**hhp1 Casein kinase I homolog hhp1 in Schizosaccharomyces pombe**

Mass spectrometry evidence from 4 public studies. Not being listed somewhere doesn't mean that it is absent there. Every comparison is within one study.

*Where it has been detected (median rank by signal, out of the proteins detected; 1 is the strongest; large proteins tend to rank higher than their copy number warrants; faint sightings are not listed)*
cultured cells	#880 of 2400 (3 studies, 800 to 1500)

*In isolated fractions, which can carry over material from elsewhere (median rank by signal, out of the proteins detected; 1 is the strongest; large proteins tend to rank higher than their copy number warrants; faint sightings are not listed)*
cultured cells, culture medium	#810 of 2800 (1 study)

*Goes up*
fission yeast p41-nmt1:slp1 cells grown in EMM; thiamine (6 h, slp1 repression) vs 0 h: 1.5x (n=4)
culture medium of Schizosaccharomyces pombe cells grown in defined synthetic medium for 12 h; phosphate starvation for 12 h vs phosphate-replete medium: 2.4x (n=3)